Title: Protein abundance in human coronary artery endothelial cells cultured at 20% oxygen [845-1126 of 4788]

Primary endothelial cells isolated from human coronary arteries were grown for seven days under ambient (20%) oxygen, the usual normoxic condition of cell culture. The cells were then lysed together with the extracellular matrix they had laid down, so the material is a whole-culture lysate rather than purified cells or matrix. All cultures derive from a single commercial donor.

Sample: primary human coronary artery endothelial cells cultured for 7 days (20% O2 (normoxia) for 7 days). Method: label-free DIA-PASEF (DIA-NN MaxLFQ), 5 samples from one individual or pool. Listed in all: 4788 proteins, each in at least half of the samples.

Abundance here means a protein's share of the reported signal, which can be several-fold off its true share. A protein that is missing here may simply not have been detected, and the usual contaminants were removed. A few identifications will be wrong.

gene name	accession	name	abundance (%)	detected in
UFD1	Q92890	Ubiquitin recognition factor in ER-associated degradation protein 1	0.02	5/5
ICAM2	P13598	Intercellular adhesion molecule 2	0.02	5/5
GLOD4	Q9HC38	Glyoxalase domain-containing protein 4	0.02	5/5
MGST3	O14880	Glutathione S-transferase 3, mitochondrial	0.02	5/5
PSMD2	Q13200	26S proteasome non-ATPase regulatory subunit 2	0.02	5/5
TP53I3	Q53FA7	Quinone oxidoreductase PIG3	0.02	5/5
PSMD6	Q15008	26S proteasome non-ATPase regulatory subunit 6	0.02	5/5
AKR1A1	P14550	Aldo-keto reductase family 1 member A1	0.02	5/5
PAK2	Q13177	Serine/threonine-protein kinase PAK 2	0.02	5/5
UGGT1	Q9NYU2	UDP-glucose:glycoprotein glucosyltransferase 1	0.02	5/5
UFM1	P61960	Ubiquitin-fold modifier 1	0.02	5/5
EMD	P50402	Emerin	0.02	5/5
IFI16	Q16666	Gamma-interferon-inducible protein 16	0.02	5/5
HMOX1	P09601	Heme oxygenase 1	0.02	5/5
HSD17B10	Q99714	3-hydroxyacyl-CoA dehydrogenase type-2	0.02	5/5
SPCS2	Q15005	Signal peptidase complex subunit 2	0.02	5/5
MTCH2	Q9Y6C9	Mitochondrial carrier homolog 2	0.02	5/5
PFDN1	O60925	Prefoldin subunit 1	0.02	5/5
CD9	P21926	CD9 antigen	0.02	5/5
ECE1	P42892	Endothelin-converting enzyme 1	0.02	5/5
NOP58	Q9Y2X3	Nucleolar protein 58	0.02	5/5
SRSF9	Q13242	Serine/arginine-rich splicing factor 9	0.02	5/5
PALM2AKAP2	Q9Y2D5	PALM2-AKAP2 fusion protein	0.02	5/5
LPP	Q93052	Lipoma-preferred partner	0.02	5/5
ATP2A2	P16615	Sarcoplasmic/endoplasmic reticulum calcium ATPase 2	0.02	5/5
PPP1CB	P62140	Serine/threonine-protein phosphatase PP1-beta catalytic subunit	0.02	5/5
EIF3C	Q99613	Eukaryotic translation initiation factor 3 subunit C	0.02	5/5
RTN3	O95197	Reticulon-3	0.02	5/5
UBAP2L	Q14157	Ubiquitin-associated protein 2-like	0.02	5/5
UCHL3	P15374	Ubiquitin carboxyl-terminal hydrolase isozyme L3	0.02	5/5
CUL4B	Q13620	Cullin-4B	0.02	5/5
TNPO2/TNPO1	O14787	Transportin-2	0.02	5/5
BUB3	O43684	Mitotic checkpoint protein BUB3	0.02	5/5
GSPT1	P15170	Eukaryotic peptide chain release factor GTP-binding subunit ERF3A	0.02	5/5
EFHD2	Q96C19	EF-hand domain-containing protein D2	0.02	5/5
LSM3	P62310	U6 snRNA-associated Sm-like protein LSm3	0.02	5/5
RAB35	Q15286	Ras-related protein Rab-35	0.02	5/5
TUBB2A	Q13885	Tubulin beta-2A chain	0.02	5/5
RAB3B	P20337	Ras-related protein Rab-3B	0.02	5/5
PDCD5	O14737	Programmed cell death protein 5	0.019	5/5
HNRNPDL	O14979	Heterogeneous nuclear ribonucleoprotein D-like	0.019	5/5
SLC25A24	Q6NUK1	Mitochondrial adenyl nucleotide antiporter SLC25A24	0.019	5/5
GNS	P15586	N-acetylglucosamine-6-sulfatase	0.019	5/5
SARNP	P82979	SAP domain-containing ribonucleoprotein	0.019	5/5
ARPC5L	Q9BPX5	Actin-related protein 2/3 complex subunit 5-like protein	0.019	5/5
SGSH	P51688	N-sulphoglucosamine sulphohydrolase	0.019	5/5
DDT	P30046	D-dopachrome decarboxylase	0.019	5/5
HSD17B4	P51659	Peroxisomal multifunctional enzyme type 2	0.019	5/5
PCNA	P12004	Proliferating cell nuclear antigen	0.019	5/5
YARS1	P54577	Tyrosine--tRNA ligase, cytoplasmic	0.019	5/5
LAMP2	P13473	Lysosome-associated membrane glycoprotein 2	0.019	5/5
VKORC1	Q9BQB6	Vitamin K epoxide reductase complex subunit 1	0.019	5/5
PSMC5	P62195	26S proteasome regulatory subunit 8	0.019	5/5
AP2M1	Q96CW1	AP-2 complex subunit mu	0.019	5/5
TWF2	Q6IBS0	Twinfilin-2	0.019	5/5
FUBP3	Q96I24	Far upstream element-binding protein 3	0.019	5/5
HSPA1A/HSPA1B	P0DMV8	Heat shock 70 kDa protein 1A	0.019	5/5
MTDH	Q86UE4	Protein LYRIC	0.019	5/5
PSMD4	P55036	26S proteasome non-ATPase regulatory subunit 4	0.019	5/5
PSMD8	P48556	26S proteasome non-ATPase regulatory subunit 8	0.019	5/5
DLAT	P10515	Dihydrolipoyllysine-residue acetyltransferase component of pyruvate dehydrogenase complex, mitochondrial	0.019	5/5
SEC13	P55735	Protein SEC13 homolog	0.019	5/5
IGF2BP2	Q9Y6M1	Insulin-like growth factor 2 mRNA-binding protein 2	0.019	5/5
AIMP1	Q12904	Aminoacyl tRNA synthase complex-interacting multifunctional protein 1	0.019	5/5
GYG1	P46976	Glycogenin-1	0.019	5/5
P3H1	Q32P28	Prolyl 3-hydroxylase 1	0.019	5/5
ATL3	Q6DD88	Atlastin-3	0.019	5/5
SARS1	P49591	Serine--tRNA ligase, cytoplasmic	0.019	5/5
USP14	P54578	Ubiquitin carboxyl-terminal hydrolase 14	0.019	5/5
AIMP2	Q13155	Aminoacyl tRNA synthase complex-interacting multifunctional protein 2	0.019	5/5
PITPNA	Q00169	Phosphatidylinositol transfer protein alpha isoform	0.019	5/5
FKBP4	Q02790	Peptidyl-prolyl cis-trans isomerase FKBP4	0.019	5/5
PAFAH1B1	P43034	Platelet-activating factor acetylhydrolase IB subunit beta	0.019	5/5
U2AF2	P26368	Splicing factor U2AF 65 kDa subunit	0.019	5/5
ATP6V1A	P38606	V-type proton ATPase catalytic subunit A	0.019	5/5
AHNAK2	Q8IVF2	Protein AHNAK2	0.018	5/5
DPH5	Q9H2P9	Diphthine methyl ester synthase	0.018	5/5
EEF1E1	O43324	Eukaryotic translation elongation factor 1 epsilon-1	0.018	5/5
NRCAM	Q92823	Neuronal cell adhesion molecule	0.018	5/5
SF3B3	Q15393	Splicing factor 3B subunit 3	0.018	5/5
DNM1L	O00429	Dynamin-1-like protein	0.018	5/5
DDX21	Q9NR30	Nucleolar RNA helicase 2	0.018	5/5
CARS1	P49589	Cysteine--tRNA ligase, cytoplasmic	0.018	5/5
OSTC	Q9NRP0	Oligosaccharyltransferase complex subunit OSTC	0.018	5/5
TXNL1	O43396	Thioredoxin-like protein 1	0.018	5/5
PRRC1	Q96M27	Protein PRRC1	0.018	5/5
PABPC4	Q13310	Polyadenylate-binding protein 4	0.018	5/5
PPP3CB/PPP3CA	P16298	Serine/threonine-protein phosphatase 2B catalytic subunit beta isoform	0.018	5/5
PFN2	P35080	Profilin-2	0.018	5/5
PGRMC1	O00264	Membrane-associated progesterone receptor component 1	0.018	5/5
RALB	P11234	Ras-related protein Ral-B	0.018	5/5
VPS26A	O75436	Vacuolar protein sorting-associated protein 26A	0.018	5/5
ATP1B3	P54709	Sodium/potassium-transporting ATPase subunit beta-3	0.018	5/5
CYFIP1	Q7L576	Cytoplasmic FMR1-interacting protein 1	0.018	5/5
SRSF6	Q13247	Serine/arginine-rich splicing factor 6	0.018	5/5
NDUFC2	O95298	NADH dehydrogenase [ubiquinone] 1 subunit C2	0.018	5/5
API5	Q9BZZ5	Apoptosis inhibitor 5	0.018	5/5
POSTN	Q15063	Periostin	0.018	5/5
TXNDC12	O95881	Thioredoxin domain-containing protein 12	0.018	5/5
CSE1L	P55060	Exportin-2	0.018	5/5
ALDH7A1	P49419	Alpha-aminoadipic semialdehyde dehydrogenase	0.018	5/5
AP2A1	O95782	AP-2 complex subunit alpha-1	0.018	5/5
EPB41L3	Q9Y2J2	Band 4.1-like protein 3	0.018	5/5
CCAR2	Q8N163	Cell cycle and apoptosis regulator protein 2	0.018	5/5
MAT2B	Q9NZL9	Methionine adenosyltransferase 2 subunit beta	0.018	5/5
DCTN1	Q14203	Dynactin subunit 1	0.018	5/5
CCDC50	Q8IVM0	Coiled-coil domain-containing protein 50	0.018	5/5
SWAP70	Q9UH65	Switch-associated protein 70	0.018	5/5
PSMB3	P49720	Proteasome subunit beta type-3	0.018	5/5
EIF3G	O75821	Eukaryotic translation initiation factor 3 subunit G	0.018	5/5
RAB1B	Q9H0U4	Ras-related protein Rab-1B	0.018	5/5
TNPO1	Q92973	Transportin-1	0.018	5/5
CAVIN3	Q969G5	Caveolae-associated protein 3	0.018	5/5
CRTAP	O75718	Cartilage-associated protein	0.018	5/5
KTN1	Q86UP2	Kinectin	0.018	5/5
FAHD1	Q6P587	Oxaloacetate tautomerase FAHD1, mitochondrial	0.018	5/5
DDX6	P26196	Probable ATP-dependent RNA helicase DDX6	0.018	5/5
COX7A2	P14406	Cytochrome c oxidase subunit 7A2, mitochondrial	0.017	5/5
FKBP5	Q13451	Peptidyl-prolyl cis-trans isomerase FKBP5	0.017	5/5
CAD	P27708	Multifunctional protein CAD	0.017	5/5
ERGIC1	Q969X5	Endoplasmic reticulum-Golgi intermediate compartment protein 1	0.017	5/5
MOGS	Q13724	Mannosyl-oligosaccharide glucosidase	0.017	5/5
BTF3	P20290	Transcription factor BTF3	0.017	5/5
GFUS	Q13630	GDP-L-fucose synthase	0.017	5/5
BLVRA	P53004	Biliverdin reductase A	0.017	5/5
UBE2K	P61086	Ubiquitin-conjugating enzyme E2 K	0.017	5/5
CLEC14A	Q86T13	C-type lectin domain family 14 member A	0.017	5/5
NASP	P49321	Nuclear autoantigenic sperm protein	0.017	5/5
RCC1	P18754	Regulator of chromosome condensation	0.017	5/5
RTRAF	Q9Y224	RNA transcription, translation and transport factor protein	0.017	5/5
IPO7	O95373	Importin-7	0.017	5/5
JPT1	Q9UK76	Jupiter microtubule associated homolog 1	0.017	5/5
COPE	O14579	Coatomer subunit epsilon	0.017	5/5
DBNL	Q9UJU6	Drebrin-like protein	0.017	5/5
VBP1	P61758	Prefoldin subunit 3	0.017	5/5
TES	Q9UGI8	Testin	0.017	5/5
EFEMP1	Q12805	EGF-containing fibulin-like extracellular matrix protein 1	0.017	5/5
NSFL1C	Q9UNZ2	NSFL1 cofactor p47	0.017	5/5
DNAJC8	O75937	DnaJ homolog subfamily C member 8	0.017	5/5
PARP1	P09874	Poly [ADP-ribose] polymerase 1	0.017	5/5
PYCR1	P32322	Pyrroline-5-carboxylate reductase 1, mitochondrial	0.017	5/5
ANXA7	P20073	Annexin A7	0.017	5/5
NCEH1	Q6PIU2	Neutral cholesterol ester hydrolase 1	0.017	5/5
CD44	P16070	CD44 antigen	0.017	5/5
PLOD2	O00469	Procollagen-lysine,2-oxoglutarate 5-dioxygenase 2	0.017	5/5
PRKAR2A	P13861	cAMP-dependent protein kinase type II-alpha regulatory subunit	0.017	5/5
PDAP1	Q13442	28 kDa heat- and acid-stable phosphoprotein	0.017	5/5
DFFA	O00273	DNA fragmentation factor subunit alpha	0.017	5/5
CIAPIN1	Q6FI81	Anamorsin	0.017	5/5
ATIC	P31939	Bifunctional purine biosynthesis protein ATIC	0.017	5/5
ATP5PF	P18859	ATP synthase peripheral stalk subunit F6, mitochondrial	0.017	5/5
SP100	P23497	Nuclear autoantigen Sp-100	0.017	5/5
PLPBP	O94903	Pyridoxal phosphate homeostasis protein	0.017	5/5
SMS	P52788	Spermine synthase	0.017	5/5
NOMO1/NOMO2	Q15155	BOS complex subunit NOMO1	0.017	5/5
NUDT21	O43809	Cleavage and polyadenylation specificity factor subunit 5	0.017	5/5
SMC1A	Q14683	Structural maintenance of chromosomes protein 1A	0.017	5/5
HLA-A	P04439	HLA class I histocompatibility antigen, A alpha chain	0.017	5/5
DPP3	Q9NY33	Dipeptidyl peptidase 3	0.017	5/5
ATP6V0D1	P61421	V-type proton ATPase subunit d 1	0.017	5/5
CUTA	O60888	Protein CutA	0.017	5/5
SAR1A	Q9NR31	Small COPII coat GTPase SAR1A	0.017	5/5
SRP14	P37108	Signal recognition particle 14 kDa protein	0.016	5/5
SLC25A11	Q02978	Mitochondrial 2-oxoglutarate/malate carrier protein	0.016	5/5
DPP7	Q9UHL4	Dipeptidyl peptidase 2	0.016	5/5
SF3B1	O75533	Splicing factor 3B subunit 1	0.016	5/5
ALDH9A1	P49189	4-trimethylaminobutyraldehyde dehydrogenase	0.016	5/5
EIF3K	Q9UBQ5	Eukaryotic translation initiation factor 3 subunit K	0.016	5/5
H1-2	P16403	Histone H1.2	0.016	5/5
NPC2	P61916	NPC intracellular cholesterol transporter 2	0.016	5/5
TMEM43	Q9BTV4	Transmembrane protein 43	0.016	5/5
ALDOC	P09972	Fructose-bisphosphate aldolase C	0.016	5/5
PGP	A6NDG6	Glycerol-3-phosphate phosphatase	0.016	5/5
BCAT1	P54687	Branched-chain-amino-acid aminotransferase, cytosolic	0.016	5/5
TMCO1	Q9UM00	Calcium load-activated calcium channel	0.016	5/5
RECQL	P46063	ATP-dependent DNA helicase Q1	0.016	5/5
CPOX	P36551	Oxygen-dependent coproporphyrinogen-III oxidase, mitochondrial	0.016	5/5
SF3A3	Q12874	Splicing factor 3A subunit 3	0.016	5/5
CHCHD3	Q9NX63	MICOS complex subunit MIC19	0.016	5/5
SNRPA1	P09661	U2 small nuclear ribonucleoprotein A'	0.016	5/5
ERLIN2	O94905	Erlin-2	0.016	5/5
ARL3	P36405	ADP-ribosylation factor-like protein 3	0.016	5/5
TMED5	Q9Y3A6	Transmembrane emp24 domain-containing protein 5	0.016	5/5
LSM2	Q9Y333	U6 snRNA-associated Sm-like protein LSm2	0.016	5/5
PRPF8	Q6P2Q9	Pre-mRNA-processing-splicing factor 8	0.016	5/5
ETHE1	O95571	Persulfide dioxygenase ETHE1, mitochondrial	0.016	5/5
SNX6	Q9UNH7	Sorting nexin-6	0.016	5/5
DHX15	O43143	ATP-dependent RNA helicase DHX15	0.016	5/5
DDAH1	O94760	N(G),N(G)-dimethylarginine dimethylaminohydrolase 1	0.016	5/5
XPNPEP1	Q9NQW7	Xaa-Pro aminopeptidase 1	0.016	5/5
CPNE3	O75131	Copine-3	0.016	5/5
SDCBP	O00560	Syntenin-1	0.016	5/5
FARSB	Q9NSD9	Phenylalanine--tRNA ligase beta subunit	0.016	5/5
RAB18	Q9NP72	Ras-related protein Rab-18	0.016	5/5
VAMP5	O95183	Vesicle-associated membrane protein 5	0.016	5/5
RPL39/RPL39P5	P62891	Large ribosomal subunit protein eL39	0.016	5/5
CPSF6	Q16630	Cleavage and polyadenylation specificity factor subunit 6	0.016	5/5
PITPNB	P48739	Phosphatidylinositol transfer protein beta isoform	0.016	5/5
AAMDC	Q9H7C9	Mth938 domain-containing protein	0.016	5/5
UBA2	Q9UBT2	SUMO-activating enzyme subunit 2	0.016	5/5
RASIP1	Q5U651	Ras-interacting protein 1	0.016	5/5
GPX8	Q8TED1	Probable glutathione peroxidase 8	0.016	5/5
DAZAP1	Q96EP5	DAZ-associated protein 1	0.016	5/5
CYB5B	O43169	Cytochrome b5 type B	0.016	5/5
LARS1	Q9P2J5	Leucine--tRNA ligase, cytoplasmic	0.016	5/5
MAPK3	P27361	Mitogen-activated protein kinase 3	0.016	5/5
EIF2S2	P20042	Eukaryotic translation initiation factor 2 subunit 2	0.016	5/5
ATP6V1E1	P36543	V-type proton ATPase subunit E 1	0.016	5/5
PDHB	P11177	Pyruvate dehydrogenase E1 component subunit beta, mitochondrial	0.016	5/5
LAMB1	P07942	Laminin subunit beta-1	0.016	5/5
ERO1A	Q96HE7	ERO1-like protein alpha	0.016	5/5
SEC11A	P67812	Signal peptidase complex catalytic subunit SEC11A	0.016	5/5
CZIB	Q9NWV4	CXXC motif containing zinc binding protein	0.016	5/5
RPS27L	Q71UM5	Ribosomal protein eS27-like	0.016	5/5
PMM2	O15305	Phosphomannomutase 2	0.016	5/5
EIF3F	O00303	Eukaryotic translation initiation factor 3 subunit F	0.016	5/5
ERLIN1	O75477	Erlin-1	0.016	5/5
PSMD7	P51665	26S proteasome non-ATPase regulatory subunit 7	0.016	5/5
SNCG	O76070	Gamma-synuclein	0.016	5/5
UAP1	Q16222	UDP-N-acetylhexosamine pyrophosphorylase	0.016	5/5
UBE2M	P61081	NEDD8-conjugating enzyme Ubc12	0.016	5/5
HNRNPUL2	Q1KMD3	Heterogeneous nuclear ribonucleoprotein U-like protein 2	0.015	5/5
SPTLC1	O15269	Serine palmitoyltransferase 1	0.015	5/5
LARP1	Q6PKG0	La-related protein 1	0.015	5/5
ALDH18A1	P54886	Delta-1-pyrroline-5-carboxylate synthase	0.015	5/5
HPRT1	P00492	Hypoxanthine-guanine phosphoribosyltransferase	0.015	5/5
MBNL2/MBNL1	Q5VZF2	Muscleblind-like protein 2	0.015	5/5
CSK	P41240	Tyrosine-protein kinase CSK	0.015	5/5
UROD	P06132	Uroporphyrinogen decarboxylase	0.015	5/5
SEPTIN6/SEPTIN11	Q14141	Septin-6	0.015	5/5
ACO2	Q99798	Aconitate hydratase, mitochondrial	0.015	5/5
REEP5	Q00765	Receptor expression-enhancing protein 5	0.015	5/5
MTAP	Q13126	S-methyl-5'-thioadenosine phosphorylase	0.015	5/5
COL4A1	P02462	Collagen alpha-1(IV) chain	0.015	5/5
NUDT5	Q9UKK9	ADP-sugar pyrophosphatase	0.015	5/5
VARS1	P26640	Valine--tRNA ligase	0.015	5/5
PLCH1	Q4KWH8	1-phosphatidylinositol 4,5-bisphosphate phosphodiesterase eta-1	0.015	3/5
CD93	Q9NPY3	Complement component C1q receptor	0.015	5/5
SDHA	P31040	Succinate dehydrogenase [ubiquinone] flavoprotein subunit, mitochondrial	0.015	5/5
AKR7A2	O43488	Aflatoxin B1 aldehyde reductase member 2	0.015	5/5
ATP6V1B1/ATP6V1B2	P15313	V-type proton ATPase subunit B, kidney isoform	0.015	5/5
HPCAL1	P37235	Hippocalcin-like protein 1	0.015	5/5
GLB1	P16278	Beta-galactosidase	0.015	5/5
DNM2	P50570	Dynamin-2	0.015	5/5
GAA	P10253	Lysosomal alpha-glucosidase	0.015	5/5
FLOT2	Q14254	Flotillin-2	0.015	5/5
PFAS	O15067	Phosphoribosylformylglycinamidine synthase	0.015	5/5
NIT2	Q9NQR4	Omega-amidase NIT2	0.015	5/5
CTNNB1	P35222	Catenin beta-1	0.015	5/5
TAX1BP3	O14907	Tax1-binding protein 3	0.015	5/5
DNAJA1	P31689	DnaJ homolog subfamily A member 1	0.015	5/5
GTF2I	P78347	General transcription factor II-I	0.015	5/5
CLTB	P09497	Clathrin light chain B	0.015	5/5
EIF4A2	Q14240	Eukaryotic initiation factor 4A-II	0.015	5/5
AIFM1	O95831	Apoptosis-inducing factor 1, mitochondrial	0.015	5/5
NUDT4B/NUDT4	A0A024RBG1	Diphosphoinositol polyphosphate phosphohydrolase NUDT4B	0.015	5/5
SEC14L2	O76054	SEC14-like protein 2	0.015	5/5
AP1B1	Q10567	AP-1 complex subunit beta-1	0.015	5/5
LAMC1	P11047	Laminin subunit gamma-1	0.015	5/5
PSPC1	Q8WXF1	Paraspeckle component 1	0.015	5/5
SRP9	P49458	Signal recognition particle 9 kDa protein	0.015	5/5
GORASP2	Q9H8Y8	Golgi reassembly-stacking protein 2	0.015	5/5
ARF6	P62330	ADP-ribosylation factor 6	0.015	5/5
ARL8A/ARL8B	Q96BM9	ADP-ribosylation factor-like protein 8A	0.015	5/5
SBDS	Q9Y3A5	Ribosome maturation protein SBDS	0.015	5/5
TCEA1	P23193	Transcription elongation factor A protein 1	0.015	5/5
MAGED2	Q9UNF1	Melanoma-associated antigen D2	0.015	5/5
SEC23IP	Q9Y6Y8	SEC23-interacting protein	0.015	5/5
NDUFA4	O00483	Cytochrome c oxidase subunit NDUFA4	0.015	5/5
HM13	Q8TCT9	Signal peptide peptidase	0.015	5/5
MRPL12	P52815	Large ribosomal subunit protein bL12m	0.015	5/5
DNAJC10	Q8IXB1	DnaJ homolog subfamily C member 10	0.015	5/5
HSPH1	Q92598	Heat shock protein 105 kDa	0.015	5/5
MCTS1	Q9ULC4	Malignant T-cell-amplified sequence 1	0.015	5/5
IMPDH1	P20839	Inosine-5'-monophosphate dehydrogenase 1	0.015	5/5
PACSIN2	Q9UNF0	Protein kinase C and casein kinase substrate in neurons protein 2	0.014	5/5
STK10	O94804	Serine/threonine-protein kinase 10	0.014	5/5
AHSA1	O95433	Activator of 90 kDa heat shock protein ATPase homolog 1	0.014	5/5
PML	P29590	Protein PML	0.014	5/5
DKC1	O60832	H/ACA ribonucleoprotein complex subunit DKC1	0.014	5/5
HSPA6	P17066	Heat shock 70 kDa protein 6	0.014	5/5
DYSF	O75923	Dysferlin	0.014	5/5